**bor, ATPase family AAA domain-containing protein 3A homolog, Drosophila melanogaster [Q9VEX6]**

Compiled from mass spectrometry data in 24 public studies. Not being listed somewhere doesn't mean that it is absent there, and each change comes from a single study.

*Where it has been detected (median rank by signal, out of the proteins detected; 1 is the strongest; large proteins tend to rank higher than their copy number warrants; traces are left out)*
• testis: #340 of 5700 (1 study)
• flight muscle: #250 of 2200 (1 study)
• head: #580 of 4600 (4 studies, 200 to 830)
• whole body: #600 of 3100 (3 studies, 190 to 830)
• male accessory gland: #480 of 1500 (1 study)
• larva: #1000 of 5100 (2 studies, 990 to 1000)
• female reproductive tract: #720 of 1700 (1 study)
• prepupa: #1500 of 6900 (1 study)
• embryo: #730 of 1600 (1 study)
• midgut: #1200 of 2400 (1 study)
• S2R+ cells: #1800 of 4200 (1 study)

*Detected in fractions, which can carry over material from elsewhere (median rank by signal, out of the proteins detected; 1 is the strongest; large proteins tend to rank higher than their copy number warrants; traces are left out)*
• Kc167 cells, nucleus: #4 of 3600 (1 study)
• S2 cells, lipid droplets: #110 of 4100 (1 study)
• L2-4 cells, final pellet: #180 of 3300 (1 study)
• embryo, nucleus: #240 of 3600 (1 study)
• L2-4 cells, membranes: #260 of 3900 (1 study)
• brain, mitochondria: #420 of 2000 (1 study)
• L2-4 cells, soluble nuclear extract: #810 of 3800 (1 study)
• L2-4 cells, cytoplasm: #770 of 3300 (1 study)
• L2-4 cells, chromatin: #960 of 3400 (1 study)

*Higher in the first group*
• POLγ exonuclease-deficient mtDNA mutator vs tamas wild-type control [fat body of third instar Drosophila melanogaster larvae]: 1.7× (n=4)
• Lsp2 knockdown vs control [Drosophila melanogaster prepupae]: 1.5× (n=6)

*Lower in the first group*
• salm knockdown vs wild type [indirect flight muscles of adult Drosophila melanogaster]: 2.4× (n=2)

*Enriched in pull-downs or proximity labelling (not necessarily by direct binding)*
• HA-LUBEL 1-872 pull-down vs LacZ control [anti-HA pull-downs from body-wall carcass of third-instar Drosophila melanogaster larvae expressing the transgene in muscle (Mef2-GAL4)]: 6.2× (n=2)
• Shu-FLAG pull-down vs luciferase-FLAG pull-down [anti-FLAG pull-downs from Drosophila melanogaster OSCs expressing Shu-FLAG vs anti-FLAG pull-downs from Drosophila melanogaster OSCs expressing luciferase-FLAG]: 2.9× (n=3)
• Hrp48-GFP pull-down vs GFP alone [anti-GFP pull-downs from ovaries of transgenic Drosophila melanogaster flies]: 19× (n=3)
• Vasa-GFP pull-down vs GFP alone [anti-GFP pull-downs from ovaries of transgenic Drosophila melanogaster flies]: 8.6× (n=3)
• SmD3::HA pull-down vs no-tag control [anti-HA pull-downs from wing imaginal discs of third-instar Drosophila melanogaster larvae]: 3.2× (n=4)

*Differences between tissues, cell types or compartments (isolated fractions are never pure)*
• jump muscle vs flight muscle [Drosophila melanogaster]: 6.9× lower (n=2)